Synaptosomal proteins in postmortem prefrontal cortex (Brodmann area 10) from Alzheimer's disease patients versus cognitively normal individuals

Loss and dysfunction of synapses is an early feature of Alzheimer's disease, driven by amyloid beta, phosphorylated tau, inflammation and ageing. Synaptosomes, the pinched-off nerve terminals obtained by gentle homogenization, were prepared with a commercial kit from postmortem frontal pole cortex (Brodmann area 10) of Alzheimer's patients and cognitively normal individuals. Their proteins were compared by label-free mass spectrometry.

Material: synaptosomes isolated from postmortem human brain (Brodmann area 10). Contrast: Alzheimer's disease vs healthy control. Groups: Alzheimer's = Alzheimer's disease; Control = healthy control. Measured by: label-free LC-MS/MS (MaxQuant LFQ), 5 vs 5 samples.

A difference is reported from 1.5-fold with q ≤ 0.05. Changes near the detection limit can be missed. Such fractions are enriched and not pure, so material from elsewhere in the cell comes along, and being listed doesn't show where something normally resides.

Of 848 proteins tested, none was higher and 1 lower in “Alzheimer's” than in “Control”.

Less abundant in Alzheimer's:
Symbol,Description,Factor
VAT1L,Synaptic vesicle membrane protein VAT-1 homolog-like,8.2×

VAT1L, a homolog of the synaptic vesicle membrane protein VAT-1, is about 8-fold lower in the Alzheimer's synaptosomes. Differences in postmortem interval, age or tissue handling between donors can also affect such comparisons.